Title: Macaca mulatta ECI1 – Enoyl-CoA delta isomerase 1, mitochondrial [F6QGV0]

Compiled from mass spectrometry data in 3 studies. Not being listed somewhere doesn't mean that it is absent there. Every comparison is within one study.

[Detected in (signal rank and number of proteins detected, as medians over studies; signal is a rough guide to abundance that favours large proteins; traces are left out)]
  kidney [rank 190 of 5900 (1 study)]
  liver [rank 350 of 4900 (1 study)]
  heart [rank 290 of 3300 (1 study)]
  thymus [rank 460 of 6800 (1 study)]
  pancreas [rank 420 of 5300 (1 study)]
  adrenal gland [rank 530 of 7100 (1 study)]
  duodenum [rank 500 of 5900 (1 study)]
  skeletal muscle [rank 360 of 2000 (1 study)]
  stomach [rank 660 of 6600 (1 study)]
  fallopian tube [rank 690 of 6400 (1 study)]
  hypothalamus [rank 680 of 6100 (1 study)]
  thyroid gland [rank 670 of 5000 (1 study)]
  superior temporal gyrus [rank 760 of 6000 (1 study)]
  ileocecum [rank 750 of 5300 (1 study)]
  cecum [rank 890 of 6500 (1 study)]
  supramarginal gyrus [rank 870 of 6200 (1 study)]
  pituitary gland [rank 960 of 7200 (1 study)]
  carotid artery [rank 750 of 4500 (1 study)]
  ovary [rank 740 of 4400 (1 study)]
  frontal pole [rank 890 of 6000 (1 study)]
  lung [rank 960 of 6200 (1 study)]
  facial skin [rank 720 of 3400 (1 study)]
  skin of back [rank 930 of 5300 (1 study)]
  spleen [rank 1200 of 6400 (1 study)]
  uterus [rank 1200 of 4800 (1 study)]
  hippocampus [rank 1300 of 5800 (1 study)]
  femoral artery [rank 1100 of 3500 (1 study)]
  entorhinal cortex [rank 760 of 1300 (1 study)]
  aortic arch [rank 1500 of 4800 (1 study)]
  primary visual cortex [rank 800 of 1200 (1 study)]
  seminal plasma [rank 950 of 1600 (1 study)]
  femoral vein [rank 1500 of 3300 (1 study)]